# Mad2l1 (Mitotic arrest deficient 2 like 1), Cricetulus griseus

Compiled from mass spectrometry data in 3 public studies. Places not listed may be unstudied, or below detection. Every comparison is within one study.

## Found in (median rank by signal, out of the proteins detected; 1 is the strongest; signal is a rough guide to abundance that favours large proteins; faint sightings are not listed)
* CHO-K1 cells: #1500 of 4400 (3 studies, 1500 to 2900)
* CHO-K1GS cells: #2100 of 4700 (1 study)

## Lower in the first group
* stationary phase (168 h) vs exponential growth phase (96 h) [non-antibody-producing CHO-K1GS cells grown in shake-flask culture]: 1.8× (n=4)